Title: Sus scrofa Tripartite motif-containing protein 54 (TRIM54)

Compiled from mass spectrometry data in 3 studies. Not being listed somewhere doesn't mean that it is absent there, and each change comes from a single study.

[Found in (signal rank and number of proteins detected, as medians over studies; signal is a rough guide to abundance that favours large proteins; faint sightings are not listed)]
• skeletal muscle	no. 1100 of 3000 (1 study)
• fermented sausage (Sus scrofa with Lactococcus lactis)	no. 1000 of 1900 (1 study)
• heart left ventricle	no. 900 of 1300 (1 study)